Title: Uncharacterized protein (HADH) in Gallus gallus

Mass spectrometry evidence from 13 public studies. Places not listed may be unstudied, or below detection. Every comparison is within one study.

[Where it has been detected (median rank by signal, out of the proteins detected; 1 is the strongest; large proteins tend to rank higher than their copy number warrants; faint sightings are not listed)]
liver [rank 330 of 3300 (2 studies, 260 to 400)]
midbrain [rank 480 of 5800 (1 study)]
bursa of Fabricius (Gallus gallus with Reticuloendotheliosis virus) [rank 540 of 5600 (1 study)]
chondrogenic micromass culture [rank 560 of 5900 (1 study)]
breast muscle [rank 220 of 840 (2 studies)]
DT40 cells [rank 570 of 5100 (2 studies, 520 to 620)]
skeletal muscle [rank 450 of 1000 (1 study)]
brain [rank 1700 of 6300 (1 study)]
embryonic fibroblasts [rank 1500 of 2300 (1 study)]

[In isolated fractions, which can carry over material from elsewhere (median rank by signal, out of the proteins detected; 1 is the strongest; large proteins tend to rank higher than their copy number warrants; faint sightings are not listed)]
pectoralis major muscle, sarcoplasmic reticulum [rank 200 of 1700 (1 study)]

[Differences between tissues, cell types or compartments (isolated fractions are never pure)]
Gallus gallus embryo cells | migrasomes (trypsin) vs cell body | 2.2x higher (n=2)